== LOC100282330 60S ribosomal protein L7-1 in Zea mays ==

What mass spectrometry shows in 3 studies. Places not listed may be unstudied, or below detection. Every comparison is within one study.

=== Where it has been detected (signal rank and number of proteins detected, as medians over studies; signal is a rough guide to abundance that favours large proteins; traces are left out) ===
• leaf	#540 of 1700 (1 study)
• root	#950 of 5200 (1 study)

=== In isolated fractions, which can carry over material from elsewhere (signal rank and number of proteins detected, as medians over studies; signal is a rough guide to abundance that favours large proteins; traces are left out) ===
• root, soluble fraction	#100 of 1100 (1 study)

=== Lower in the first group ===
• leaves of drought-sensitive popcorn inbred line L61 (Zea mays var. everta) | water stress vs well-watered | 5.8× (n=3)